Mus musculus Ppme1 Protein phosphatase methylesterase 1 (entries 1 to 178 of 357)

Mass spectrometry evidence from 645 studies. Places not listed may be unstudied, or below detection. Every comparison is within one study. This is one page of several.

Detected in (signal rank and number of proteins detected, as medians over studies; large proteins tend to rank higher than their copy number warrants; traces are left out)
- nucleus pulposus	#410 of 4300 (1 study)
- prefrontal cortex	#580 of 5600 (4 studies, 400 to 1300)
- frontal cortex	#510 of 4200 (3 studies, 300 to 580)
- cultured hippocampal neurons	#550 of 4400 (1 study)
- neural retina	#700 of 6200 (2 studies, 550 to 850)
- spinal cord stem cell cultures	#630 of 4900 (1 study)
- midbrain	#690 of 5100 (1 study)
- embryonic cerebral cortex	#770 of 6200 (2 studies, 770 to 780)
- corpus callosum	#720 of 5100 (2 studies, 630 to 810)
- cortex	#520 of 2500 (5 studies, 240 to 780)
- lung fibroblasts	#890 of 7100 (1 study)
- brain	#710 of 4400 (48 studies, middle half 630 to 920)
- primary neurons	#1100 of 9200 (1 study)
- olfactory bulb	#670 of 3600 (3 studies, 380 to 810)
- embryo head	#1000 of 7400 (1 study)
- thalamus	#840 of 5200 (2 studies, 730 to 940)
- Th17 cells	#820 of 4600 (2 studies, 770 to 860)
- retina	#670 of 3100 (15 studies, middle half 570 to 850)
- cortical neurons (Mus musculus with West Nile virus)	#850 of 4800 (1 study)
- hypothalamus	#770 of 3900 (9 studies, middle half 700 to 900)
- striatum	#880 of 4900 (10 studies, middle half 710 to 990)
- neocortex	#900 of 5100 (1 study)
- glomeruli	#1300 of 9700 (1 study)
- B16 cells	#990 of 5600 (1 study)
- lymph node T cells	#1100 of 7000 (1 study)
- cerebral cortex	#900 of 4400 (16 studies, middle half 680 to 1000)
- medial prefrontal cortex	#680 of 2400 (1 study)
- pericytes	#990 of 5000 (1 study)
- hippocampal neurons	#1200 of 7300 (2 studies, 840 to 1600)
- hippocampus	#920 of 4300 (42 studies, middle half 720 to 1000)
- motor cortex	#650 of 2100 (1 study)
- peripheral nerve	#780 of 2900 (1 study)
- MII oocytes	#1100 of 5200 (3 studies, 900 to 1500)
- primary myoblasts	#1100 of 6000 (1 study)
- dorsal root ganglion	#1300 of 7900 (3 studies, 1300 to 1900)
- lung adenocarcinoma cells	#1100 of 5500 (1 study)
- spinal cord	#860 of 3300 (5 studies, 730 to 1100)
- neuroblastoma tumor	#1400 of 8200 (2 studies, 1300 to 1500)
- late 2-cell embryo	#1100 of 5200 (2 studies, 950 to 1300)
- hepatoma cells	#1500 of 8600 (1 study)
- round spermatids	#1200 of 6100 (2 studies, 970 to 1500)
- cardiomyocytes	#1000 of 3900 (2 studies, 960 to 1000)
- testis	#1200 of 5200 (9 studies, middle half 990 to 1600)
- cortical neurons	#1200 of 5200 (8 studies, middle half 1000 to 1400)
- thymus	#1400 of 7800 (3 studies, 920 to 2500)
- activated splenocytes	#1200 of 5000 (1 study)
- cerebellum	#1000 of 3600 (11 studies, middle half 890 to 1100)
- brainstem	#1200 of 5000 (2 studies, 1000 to 1300)
- 2-cell embryo	#720 of 1800 (2 studies, 710 to 720)
- forebrain excitatory neurons	#1100 of 4700 (1 study)
- γδT17 cells	#1300 of 6100 (1 study)
- full-grown oocytes	#950 of 3200 (2 studies, 880 to 1000)
- posterior presomitic mesoderm	#1500 of 7400 (1 study)
- Th2 cells	#1400 of 7200 (2 studies, 1200 to 1700)
- pancreatic cancer organoids	#1200 of 5100 (1 study)
- pancreatic epithelial cells	#1300 of 5400 (1 study)
- LLC cells	#1300 of 5500 (1 study)
- 4-cell embryo	#790 of 2000 (3 studies, 740 to 1300)
- calvarial osteoblasts	#1200 of 4800 (1 study)
- somites	#1500 of 7500 (1 study)
- B16-F10 cells	#1500 of 7400 (1 study)
- anterior presomitic mesoderm	#1600 of 7500 (1 study)
- neural progenitor cells	#1200 of 4600 (2 studies, 930 to 1500)
- hepatocellular carcinoma tumor	#610 of 1100 (1 study)
- spermatocytes	#1500 of 7000 (1 study)
- lens fiber cells	#890 of 2300 (1 study)
- ventral tegmental area	#1100 of 3200 (1 study)
- 1-cell embryo	#830 of 2000 (2 studies, 770 to 890)
- cortico-hippocampal neurons	#1100 of 3800 (1 study)
- colon (Mus musculus with Citrobacter rodentium)	#1300 of 4700 (1 study)
- dentate gyrus	#1200 of 3800 (2 studies, 980 to 1300)
- cultured microglia	#1600 of 7000 (1 study)
- aorta	#1200 of 4000 (4 studies, 1200 to 2400)
- dentate gyrus granule cell layer	#1200 of 3700 (1 study)
- astrocytes	#1600 of 6800 (2 studies, 1000 to 2100)
- late 1-cell embryo	#1400 of 5200 (2 studies, 1300 to 1500)
- pancreatic islets	#1500 of 5900 (5 studies, 880 to 2900)
- inhibitory forebrain neurons	#1200 of 3800 (1 study)
- T cells	#1600 of 6800 (2 studies, 940 to 2300)
- tenocytes	#1600 of 6200 (1 study)
- muscle	#1200 of 3500 (2 studies, 1000 to 1400)
- forebrain	#1400 of 4700 (2 studies, 630 to 2100)
- Hepa 1-6 cells	#1600 of 6100 (2 studies, 1400 to 1700)
- spleen B cells	#1500 of 5900 (2 studies, 1400 to 1700)
- adipose tissue	#1600 of 6500 (1 study)
- bEnd.3 cells	#1500 of 5300 (2 studies, 1400 to 1600)
- metaphase II oocytes	#830 of 1600 (1 study)
- spermatogonia	#1600 of 5900 (2 studies, 1100 to 2100)
- neural stem cells	#1200 of 3600 (4 studies, 800 to 2000)
- right atrium	#1500 of 5500 (2 studies, 1200 to 1800)
- left atrium	#1500 of 5300 (2 studies, 1100 to 1900)
- ML-1 cells	#1700 of 7000 (1 study)
- CD8+ T cells	#1700 of 6500 (15 studies, middle half 1400 to 2300)
- 8-cell embryo	#920 of 1900 (4 studies, 810 to 1500)
- podocytes	#1600 of 5500 (2 studies, 1200 to 1900)
- cytotoxic T cells	#1700 of 6600 (5 studies, 1600 to 2000)
- mixed forebrain culture	#1200 of 3300 (1 study)
- sciatic nerve	#1600 of 5500 (6 studies, 1000 to 1900)
- stomach	#1900 of 7700 (3 studies, 1700 to 2200)
- skin fibroblasts	#1600 of 5400 (1 study)
- spleen T cells	#1300 of 3300 (1 study)
- hippocampal CA pyramidal cell layer	#1300 of 3800 (1 study)
- bone marrow	#1700 of 6200 (3 studies, 420 to 3100)
- femur	#1700 of 6200 (1 study)
- thoracic aorta	#2000 of 7900 (1 study)
- nucleus accumbens	#910 of 1700 (4 studies, 350 to 1100)
- rectus femoris muscle	#1200 of 2700 (1 study)
- retinal progenitor cells	#1500 of 4700 (1 study)
- E0771 cells	#1700 of 6000 (1 study)
- natural killer cells	#1500 of 4600 (2 studies, 1400 to 1600)
- rod photoreceptors	#730 of 1100 (1 study)
- embryo	#1600 of 5400 (2 studies, 1500 to 1800)
- forearm bone	#1800 of 6400 (1 study)
- caudate putamen	#860 of 1500 (1 study)
- GT1-7 cells	#1400 of 3700 (1 study)
- jejunum	#1900 of 6700 (2 studies, 1600 to 2100)
- Hoxb8-derived macrophages	#1600 of 5100 (2 studies, 1100 to 2200)
- oocytes and preimplantation embryos	#1200 of 2600 (1 study)
- large intestine	#1900 of 7300 (1 study)
- lens	#1300 of 3100 (2 studies, 1000 to 1500)
- induced regulatory T cells	#1400 of 3800 (1 study)
- cortical cultures	#1500 of 4200 (1 study)
- mast cells	#1900 of 6600 (1 study)
- pelvis	#1800 of 6100 (1 study)
- oocytes	#1400 of 3700 (3 studies, 890 to 2400)
- pluripotent stem cells	#1900 of 7000 (1 study)
- B cells	#1800 of 6000 (3 studies, 1700 to 2000)
- head	#1800 of 5800 (1 study)
- medial forebrain bundle	#900 of 1500 (1 study)
- diaphragm	#1800 of 6100 (1 study)
- cardiac outflow tract	#1900 of 6200 (1 study)
- preMegE bone marrow progenitors	#1600 of 4200 (1 study)
- cortical cultures (Mus musculus with Human alphaherpesvirus 1)	#1600 of 4100 (1 study)
- germinal vesicle oocytes	#1500 of 3800 (2 studies, 900 to 2100)
- preCFU-E bone marrow progenitors	#1600 of 4400 (1 study)
- activated B cells	#2200 of 7800 (2 studies, 2000 to 2400)
- leukemia stem cells	#1900 of 6100 (2 studies, 1800 to 2100)
- lung tumor	#1800 of 5000 (2 studies, 1600 to 2000)
- gastrocnemius muscle	#1500 of 3800 (4 studies, 1400 to 2000)
- heart left ventricle	#1600 of 4200 (5 studies, 1200 to 2700)
- suprachiasmatic nucleus	#970 of 1500 (1 study)
- ventral mesencephalon	#960 of 1500 (1 study)
- quadriceps muscle	#1600 of 4200 (2 studies, 1300 to 1900)
- Pfa1 embryonic fibroblasts	#1300 of 2800 (1 study)
- soleus muscle	#1700 of 4500 (6 studies, 1200 to 2100)
- morula	#1400 of 3300 (3 studies, 930 to 1800)
- fetal liver HSPCs	#1600 of 3800 (1 study)
- bone marrow-derived dendritic cells	#1400 of 3200 (1 study)
- blood myeloid cells	#2000 of 6000 (1 study)
- RAW264.7 cells	#1800 of 5100 (4 studies, 940 to 1900)
- embryonic fibroblasts	#1900 of 5300 (24 studies, middle half 1500 to 2200)
- granulosa cells	#1500 of 3200 (1 study)
- spinal cord macrophages	#2400 of 8400 (1 study)
- spleen	#2200 of 7000 (10 studies, middle half 2100 to 2700)
- sperm	#1700 of 4200 (3 studies, 1500 to 2700)
- AML12 cells	#1700 of 4100 (3 studies, 1600 to 1700)
- cortical astrocytes	#2100 of 6500 (1 study)
- CD4+ T cells	#2200 of 7100 (7 studies, 1200 to 3800)
- blood progenitor cells	#2400 of 8300 (1 study)
- skeletal muscle	#1600 of 3700 (12 studies, middle half 1300 to 1900)
- Ba/F3 cells	#1900 of 5300 (2 studies, 1800 to 2000)
- lung neutrophils	#1700 of 4200 (1 study)
- bone marrow-derived macrophages	#2100 of 6200 (7 studies, 1800 to 3400)
- right ventricle	#1900 of 4900 (3 studies, 1300 to 2500)
- MIN6 cells	#2000 of 5600 (2 studies, 1600 to 2400)
- activated T cells	#1300 of 2300 (1 study)
- MPC3 cells	#1400 of 2500 (1 study)
- naive CD8+ T cells	#1900 of 4700 (2 studies, 1700 to 2000)
- glomerulus	#1800 of 4200 (3 studies, 1500 to 2200)
- TtT/GF cells	#1200 of 2000 (1 study)
- hematopoietic progenitor cells	#2200 of 6600 (1 study)
- LM3 cells	#2100 of 5800 (1 study)
- MH22a cells	#2200 of 6300 (1 study)
- liver sinusoidal endothelial cells	#2300 of 6500 (1 study)
- NSC-34 cells	#2200 of 6300 (1 study)
- colon	#1900 of 4400 (8 studies, middle half 1700 to 2100)
- lung	#2200 of 6300 (15 studies, middle half 1900 to 2800)
- C2C12 cells	#2200 of 6100 (2 studies, 2000 to 2400)